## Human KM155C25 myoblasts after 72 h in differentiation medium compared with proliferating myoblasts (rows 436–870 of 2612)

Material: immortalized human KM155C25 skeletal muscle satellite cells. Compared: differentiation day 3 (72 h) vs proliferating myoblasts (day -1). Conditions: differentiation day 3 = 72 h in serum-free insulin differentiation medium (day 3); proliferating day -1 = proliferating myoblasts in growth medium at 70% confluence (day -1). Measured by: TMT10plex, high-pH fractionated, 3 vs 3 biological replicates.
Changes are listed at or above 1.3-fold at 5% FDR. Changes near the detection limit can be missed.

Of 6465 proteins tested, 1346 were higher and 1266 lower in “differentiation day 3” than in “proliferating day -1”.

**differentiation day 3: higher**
  ENDOD1	2.2×, 3/3 agree
  SARDH	2.2×, 3/3 agree
  TSPAN9	2.2×, 3/3 agree
  MPI	2.2×, 3/3 agree
  TRIM55	2.2×, 3/3 agree
  DES	2.2×, 3/3 agree
  ADCY9	2.2×, 3/3 agree
  PRKAB2	2.1×, 3/3 agree
  CLCN5	2.1×, 3/3 agree
  IFIT1	2.1×, 3/3 agree
  GBP2	2.1×, 3/3 agree
  DPP7	2.1×, 3/3 agree
  PSAP	2.1×, 3/3 agree
  ZHX2	2.1×, 3/3 agree
  FLNC	2.1×, 3/3 agree
  PLPP1	2.1×, 3/3 agree
  TMCC3	2.1×, 3/3 agree
  CACNA1S	2.1×, 3/3 agree
  LGMN	2.1×, 3/3 agree
  ERBB2	2.1×, 3/3 agree
  PJA2	2.1×, 3/3 agree
  NFIX	2.1×, 3/3 agree
  ACTC1	2.1×, 3/3 agree
  KSR1	2.1×, 3/3 agree
  VSIR	2.1×, 3/3 agree
  HSPB1	2.1×, 3/3 agree
  DZIP3	2.1×, 3/3 agree
  SPRY2	2.1×, 3/3 agree
  CCNY	2.1×, 3/3 agree
  FMNL1	2.1×, 3/3 agree
  SORBS2	2.1×, 3/3 agree
  CRELD1	2.1×, 3/3 agree
  COL1A1	2.1×, 3/3 agree
  LIMCH1	2×, 3/3 agree
  HDAC5	2×, 3/3 agree
  ANKRD44	2×, 3/3 agree
  PRUNE1	2×, 3/3 agree
  MCU	2×, 3/3 agree
  TPP1	2×, 3/3 agree
  NPC2	2×, 3/3 agree
  COL1A2	2×, 3/3 agree
  PECR	2×, 3/3 agree
  SVIL	2×, 3/3 agree
  FUNDC2	2×, 3/3 agree
  MAP1A	2×, 3/3 agree
  TMEM86A	2×, 3/3 agree
  MYPN	2×, 3/3 agree
  SLC25A4	2×, 3/3 agree
  HTRA3	2×, 3/3 agree
  TRAF4	2×, 3/3 agree
  TTC19	2×, 3/3 agree
  MTSS1	2×, 3/3 agree
  SEPTIN5	2×, 3/3 agree
  SPARC	2×, 3/3 agree
  TEX2	2×, 3/3 agree
  GPD1L	2×, 3/3 agree
  ZNF618	2×, 3/3 agree
  C11orf54	2×, 3/3 agree
  COA4	2×, 3/3 agree
  SREBF1	2×, 3/3 agree
  DOK3	2×, 3/3 agree
  SNX21	2×, 3/3 agree
  COQ9	2×, 3/3 agree
  MX1	2×, 3/3 agree
  UAP1L1	1.9×, 3/3 agree
  AGL	1.9×, 3/3 agree
  LHPP	1.9×, 3/3 agree
  CCDC186	1.9×, 3/3 agree
  CDC37L1	1.9×, 3/3 agree
  ZBTB20	1.9×, 3/3 agree
  DMAC2L	1.9×, 3/3 agree
  CIRBP	1.9×, 3/3 agree
  FYCO1	1.9×, 3/3 agree
  HOMER1	1.9×, 3/3 agree
  NEU1	1.9×, 3/3 agree
  DGLUCY	1.9×, 3/3 agree
  PC	1.9×, 3/3 agree
  ITGA7	1.9×, 3/3 agree
  DTX3L	1.9×, 3/3 agree
  OS9	1.9×, 3/3 agree
  CTSA	1.9×, 3/3 agree
  PTGFRN	1.9×, 3/3 agree
  ELAVL2	1.9×, 3/3 agree
  IFFO1	1.9×, 3/3 agree
  ARL6IP5	1.9×, 3/3 agree
  MT-ND2	1.9×, 3/3 agree
  MECP2	1.9×, 3/3 agree
  MAP3K7CL	1.9×, 3/3 agree
  PTPRS	1.9×, 3/3 agree
  AASS	1.9×, 3/3 agree
  HSPA4L	1.9×, 3/3 agree
  HIP1	1.9×, 3/3 agree
  SLC39A7	1.9×, 3/3 agree
  POR	1.9×, 3/3 agree
  POLB	1.9×, 3/3 agree
  SEL1L	1.9×, 3/3 agree
  THSD1	1.9×, 3/3 agree
  GATD3B	1.9×, 3/3 agree
  GAA	1.9×, 3/3 agree
  THEM6	1.9×, 3/3 agree
  DBT	1.9×, 3/3 agree
  ADK	1.9×, 3/3 agree
  FAM162A	1.9×, 3/3 agree
  IFIT3	1.8×, 3/3 agree
  ABCD1	1.8×, 3/3 agree
  NCKAP5L	1.8×, 3/3 agree
  MLIP	1.8×, 3/3 agree
  ABLIM3	1.8×, 3/3 agree
  INSR	1.8×, 3/3 agree
  NUDT16L1	1.8×, 3/3 agree
  CDKN2C	1.8×, 3/3 agree
  MEF2D	1.8×, 3/3 agree
  PSME1	1.8×, 3/3 agree
  EFHD2	1.8×, 3/3 agree
  CFL2	1.8×, 3/3 agree
  CHCHD4	1.8×, 3/3 agree
  ALDH4A1	1.8×, 3/3 agree
  SGCA	1.8×, 3/3 agree
  SYVN1	1.8×, 3/3 agree
  NDUFB11	1.8×, 3/3 agree
  STIM1	1.8×, 3/3 agree
  TFEB	1.8×, 3/3 agree
  HAGH	1.8×, 3/3 agree
  TMEM120B	1.8×, 3/3 agree
  PYGL	1.8×, 3/3 agree
  SLC9A9	1.8×, 3/3 agree
  ECH1	1.8×, 3/3 agree
  MACF1	1.8×, 3/3 agree
  CYP27A1	1.8×, 3/3 agree
  DNAJB5	1.8×, 3/3 agree
  COL18A1	1.8×, 3/3 agree
  RGS12	1.8×, 3/3 agree
  ABI3BP	1.8×, 3/3 agree
  TBC1D17	1.8×, 3/3 agree
  HECW2	1.8×, 3/3 agree
  NLRX1	1.8×, 3/3 agree
  PNPLA2	1.8×, 3/3 agree
  CPEB2	1.8×, 3/3 agree
  EVL	1.8×, 3/3 agree
  CARMIL1	1.8×, 3/3 agree
  ALDH3A2	1.8×, 3/3 agree
  NECTIN1	1.8×, 3/3 agree
  ESYT1	1.8×, 3/3 agree
  HINT3	1.8×, 3/3 agree
  AIFM1	1.8×, 3/3 agree
  ABTB2	1.8×, 3/3 agree
  MACROH2A2	1.8×, 3/3 agree
  AHNAK2	1.8×, 3/3 agree
  CDH13	1.8×, 3/3 agree
  CES2	1.8×, 3/3 agree
  BCAT1	1.8×, 3/3 agree
  SELENBP1	1.8×, 3/3 agree
  VEZT	1.8×, 3/3 agree
  SH3PXD2A	1.8×, 3/3 agree
  NEIL2	1.8×, 3/3 agree
  BICD1	1.8×, 3/3 agree
  KATNIP	1.8×, 3/3 agree
  NPEPL1	1.8×, 3/3 agree
  DAB2IP	1.8×, 3/3 agree
  IRF9	1.7×, 3/3 agree
  ELL	1.7×, 3/3 agree
  AK3	1.7×, 3/3 agree
  ASMTL	1.7×, 3/3 agree
  ABLIM2	1.7×, 3/3 agree
  ANKS1A	1.7×, 3/3 agree
  ATP2A2	1.7×, 3/3 agree
  PM20D2	1.7×, 3/3 agree
  JMY	1.7×, 3/3 agree
  ACO2	1.7×, 3/3 agree
  FAM210B	1.7×, 3/3 agree
  ACOT11	1.7×, 3/3 agree
  PCCB	1.7×, 3/3 agree
  MB	1.7×, 3/3 agree
  HSD17B8	1.7×, 3/3 agree
  MT-ND5	1.7×, 3/3 agree
  MYO18A	1.7×, 3/3 agree
  JSRP1	1.7×, 3/3 agree
  ULK3	1.7×, 3/3 agree
  MTCL1	1.7×, 3/3 agree
  AJUBA	1.7×, 3/3 agree
  DNAJB6	1.7×, 3/3 agree
  DIP2C	1.7×, 3/3 agree
  DIABLO	1.7×, 3/3 agree
  TKFC	1.7×, 3/3 agree
  SOX8	1.7×, 3/3 agree
  EEF2K	1.7×, 3/3 agree
  SH2B2	1.7×, 3/3 agree
  AKAP1	1.7×, 3/3 agree
  VMAC	1.7×, 3/3 agree
  PLA2G4C	1.7×, 3/3 agree
  PDIA6	1.7×, 3/3 agree
  GRHPR	1.7×, 3/3 agree
  AK2	1.7×, 3/3 agree
  TFCP2	1.7×, 3/3 agree
  SBDS	1.7×, 3/3 agree
  PLEKHD1	1.7×, 3/3 agree
  SPATS2L	1.7×, 3/3 agree
  IVD	1.7×, 3/3 agree
  KIF13B	1.7×, 3/3 agree
  MLLT1	1.7×, 3/3 agree
  NUMBL	1.7×, 3/3 agree
  NDUFB3	1.7×, 3/3 agree
  TSPAN3	1.7×, 3/3 agree
  WDR59	1.7×, 3/3 agree
  KANK1	1.7×, 3/3 agree
  NDUFV3	1.7×, 3/3 agree
  LAMB2	1.7×, 3/3 agree
  SDR39U1	1.7×, 3/3 agree
  RIOK3	1.7×, 3/3 agree
  PCDH7	1.7×, 3/3 agree
  SOD2	1.7×, 3/3 agree
  SLC4A7	1.7×, 3/3 agree
  SGCB	1.7×, 3/3 agree
  WRNIP1	1.7×, 3/3 agree
  TMEM120A	1.7×, 3/3 agree
  PTPN21	1.7×, 3/3 agree
  TMT1A	1.7×, 3/3 agree

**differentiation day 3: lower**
  TMOD3	2×, 3/3 agree
  TAGLN2	2×, 3/3 agree
  NAP1L1	2×, 3/3 agree
  SH3BGRL3	2×, 3/3 agree
  RPL4	2×, 3/3 agree
  PPIB	2×, 3/3 agree
  RB1	2×, 3/3 agree
  SPIN1	2×, 3/3 agree
  JUNB	2×, 3/3 agree
  TMPO	2×, 3/3 agree
  IGFBP7	2×, 3/3 agree
  HAUS4	2×, 3/3 agree
  ALCAM	2×, 3/3 agree
  GSTP1	2×, 3/3 agree
  CERS2	2×, 3/3 agree
  RPL17	2×, 3/3 agree
  PPIA	2×, 3/3 agree
  ZFHX4	2×, 3/3 agree
  RIF1	2×, 3/3 agree
  YBX1	2×, 3/3 agree
  RANGAP1	2×, 3/3 agree
  STEAP1	2×, 3/3 agree
  ANXA2	2×, 3/3 agree
  PCNA	2×, 3/3 agree
  TRIP13	2×, 3/3 agree
  SAR1A	1.9×, 3/3 agree
  SKA2	1.9×, 3/3 agree
  CDK2	1.9×, 3/3 agree
  DNAJB1	1.9×, 3/3 agree
  ACTB	1.9×, 3/3 agree
  RPL10	1.9×, 3/3 agree
  RBMS1	1.9×, 3/3 agree
  STMN1	1.9×, 3/3 agree
  MGME1	1.9×, 3/3 agree
  NPAT	1.9×, 3/3 agree
  RPS13	1.9×, 3/3 agree
  RPL22L1	1.9×, 3/3 agree
  RPS9	1.9×, 3/3 agree
  TXLNA	1.9×, 3/3 agree
  S100A6	1.9×, 3/3 agree
  PSMB10	1.9×, 3/3 agree
  CAP1	1.9×, 3/3 agree
  NT5E	1.9×, 3/3 agree
  CDC42EP3	1.9×, 3/3 agree
  NUDT1	1.9×, 3/3 agree
  PCDH9	1.9×, 3/3 agree
  TOPBP1	1.9×, 3/3 agree
  RFC4	1.9×, 3/3 agree
  NDRG1	1.9×, 3/3 agree
  EMC7	1.9×, 3/3 agree
  EPHA2	1.9×, 3/3 agree
  SYDE1	1.9×, 3/3 agree
  NIBAN2	1.9×, 3/3 agree
  SLC16A3	1.9×, 3/3 agree
  SLC1A3	1.9×, 3/3 agree
  RPL14	1.9×, 3/3 agree
  GPATCH4	1.9×, 3/3 agree
  KIFC1	1.9×, 3/3 agree
  RPL15	1.9×, 3/3 agree
  HNRNPAB	1.9×, 3/3 agree
  POLD1	1.9×, 3/3 agree
  NGFR	1.9×, 3/3 agree
  RPL32	1.9×, 3/3 agree
  KNTC1	1.9×, 3/3 agree
  MCMBP	1.9×, 3/3 agree
  WNT5A	1.9×, 3/3 agree
  RPL7A	1.9×, 3/3 agree
  RPS23	1.9×, 3/3 agree
  MGLL	1.9×, 3/3 agree
  SRSF6	1.9×, 3/3 agree
  ECM1	1.9×, 3/3 agree
  RCN3	1.9×, 3/3 agree
  OCC1	1.9×, 3/3 agree
  C1GALT1C1	1.9×, 3/3 agree
  TMSB4X	1.9×, 3/3 agree
  TRIR	1.9×, 3/3 agree
  CD44	1.9×, 3/3 agree
  CORO1A	1.9×, 3/3 agree
  RHOA	1.9×, 3/3 agree
  NPM1	1.9×, 3/3 agree
  CENPK	1.9×, 3/3 agree
  PROCR	1.9×, 3/3 agree
  NRGN	1.9×, 3/3 agree
  RUNX2	1.9×, 3/3 agree
  ALPL	1.9×, 3/3 agree
  FKBP3	1.9×, 3/3 agree
  ARF4	1.8×, 3/3 agree
  SAAL1	1.8×, 3/3 agree
  LRRC17	1.8×, 3/3 agree
  SRPK1	1.8×, 3/3 agree
  C1GALT1	1.8×, 3/3 agree
  CFAP97	1.8×, 3/3 agree
  UBXN8	1.8×, 3/3 agree
  B4GALT1	1.8×, 3/3 agree
  HSP90AA1	1.8×, 3/3 agree
  MPZL1	1.8×, 3/3 agree
  ANTXR2	1.8×, 3/3 agree
  ARL6IP1	1.8×, 3/3 agree
  ASF1A	1.8×, 3/3 agree
  MMP2	1.8×, 3/3 agree
  BNIP3	1.8×, 3/3 agree
  PAAT	1.8×, 3/3 agree
  PHACTR2	1.8×, 3/3 agree
  RPS15	1.8×, 3/3 agree
  MAP1B	1.8×, 3/3 agree
  KIF14	1.8×, 3/3 agree
  AFAP1	1.8×, 3/3 agree
  SCML2	1.8×, 3/3 agree
  RPL8	1.8×, 3/3 agree
  ENPP1	1.8×, 3/3 agree
  TBC1D2	1.8×, 3/3 agree
  POTEJ	1.8×, 3/3 agree
  FABP5	1.8×, 3/3 agree
  ATL3	1.8×, 3/3 agree
  SS18	1.8×, 3/3 agree
  NCAPH2	1.8×, 3/3 agree
  TMCO3	1.8×, 3/3 agree
  LPXN	1.8×, 3/3 agree
  RPL29	1.8×, 3/3 agree
  MET	1.8×, 3/3 agree
  GNPNAT1	1.8×, 3/3 agree
  DOCK10	1.8×, 3/3 agree
  EPS8	1.8×, 3/3 agree
  MAPKAPK3	1.8×, 3/3 agree
  RPL27	1.8×, 3/3 agree
  BCL10	1.8×, 3/3 agree
  CNRIP1	1.8×, 3/3 agree
  HAUS1	1.8×, 3/3 agree
  BCL2L1	1.8×, 3/3 agree
  TGFB1I1	1.8×, 3/3 agree
  ERRFI1	1.8×, 3/3 agree
  YWHAE	1.8×, 3/3 agree
  RAB1B	1.8×, 3/3 agree
  CAV1	1.8×, 3/3 agree
  CHRAC1	1.8×, 3/3 agree
  TNFRSF12A	1.8×, 3/3 agree
  PALM2AKAP2	1.8×, 3/3 agree
  CAVIN2	1.8×, 3/3 agree
  PODXL	1.8×, 3/3 agree
  FRMD4A	1.8×, 3/3 agree
  NOG	1.8×, 3/3 agree
  CSRP2	1.8×, 3/3 agree
  VRK2	1.8×, 3/3 agree
  CAPRIN1	1.8×, 3/3 agree
  FKBP5	1.8×, 3/3 agree
  G6PD	1.8×, 3/3 agree
  RPL28	1.8×, 3/3 agree
  ZNF217	1.8×, 3/3 agree
  CSNK1G3	1.8×, 3/3 agree
  BAZ1A	1.8×, 3/3 agree
  NR2F2	1.8×, 3/3 agree
  GPR176	1.8×, 3/3 agree
  MSN	1.7×, 3/3 agree
  EZR	1.7×, 3/3 agree
  VIM	1.7×, 3/3 agree
  ESD	1.7×, 3/3 agree
  CSRP1	1.7×, 3/3 agree
  CCDC50	1.7×, 3/3 agree
  RPS29	1.7×, 3/3 agree
  GXYLT1	1.7×, 3/3 agree
  TSR3	1.7×, 3/3 agree
  HAUS7	1.7×, 3/3 agree
  DUSP23	1.7×, 3/3 agree
  TGOLN2	1.7×, 3/3 agree
  ARHGEF28	1.7×, 3/3 agree
  MYL6	1.7×, 3/3 agree
  CSNK2A1	1.7×, 3/3 agree
  RFC5	1.7×, 3/3 agree
  DCTPP1	1.7×, 3/3 agree
  TUBB	1.7×, 3/3 agree
  FUS	1.7×, 3/3 agree
  RPLP0	1.7×, 3/3 agree
  ABI1	1.7×, 3/3 agree
  NAA40	1.7×, 3/3 agree
  THBS1	1.7×, 3/3 agree
  NCEH1	1.7×, 3/3 agree
  CD9	1.7×, 3/3 agree
  PRKCD	1.7×, 3/3 agree
  DPP9	1.7×, 3/3 agree
  OBI1	1.7×, 3/3 agree
  MGAT1	1.7×, 3/3 agree
  PNP	1.7×, 3/3 agree
  EPN2	1.7×, 3/3 agree
  FSTL1	1.7×, 3/3 agree
  PRKCSH	1.7×, 3/3 agree
  CEP131	1.7×, 3/3 agree
  EIF1	1.7×, 3/3 agree
  TGM2	1.7×, 3/3 agree
  TDP1	1.7×, 3/3 agree
  ARPC1B	1.7×, 3/3 agree
  TGFBR2	1.7×, 3/3 agree
  SEPTIN11	1.7×, 3/3 agree
  PITPNA	1.7×, 3/3 agree
  RRBP1	1.7×, 3/3 agree
  PAICS	1.7×, 3/3 agree
  MLKL	1.7×, 3/3 agree
  WLS	1.7×, 3/3 agree
  RPL37	1.7×, 3/3 agree
  PXN	1.7×, 3/3 agree
  CRTAP	1.7×, 3/3 agree
  STK17B	1.7×, 3/3 agree
  TMEM87B	1.7×, 3/3 agree
  MSH2	1.7×, 3/3 agree
  GLTP	1.7×, 3/3 agree
  MYDGF	1.7×, 3/3 agree
  POGLUT3	1.7×, 3/3 agree
  STOM	1.7×, 3/3 agree
  RACK1	1.7×, 3/3 agree
  PSMB2	1.7×, 3/3 agree
  RFC2	1.7×, 3/3 agree
  ADAM19	1.7×, 3/3 agree
  REXO2	1.7×, 3/3 agree
  PXK	1.7×, 3/3 agree
  UBE2I	1.7×, 3/3 agree
  CEP97	1.7×, 3/3 agree
  ERLIN1	1.7×, 3/3 agree
  GPX8	1.7×, 3/3 agree
  CLIC5	1.7×, 3/3 agree